**I79_025784 – Acyl-protein thioesterase 2 in Cricetulus griseus [G3IP80]**

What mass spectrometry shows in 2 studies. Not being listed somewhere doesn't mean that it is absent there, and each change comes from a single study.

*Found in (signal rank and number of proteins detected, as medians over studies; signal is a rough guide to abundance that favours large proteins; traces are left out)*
CHO-K1 cells: #820 of 4400 (1 study)
CHO cells: #780 of 1200 (1 study)
CHO-K1GS cells: #2900 of 4700 (1 study)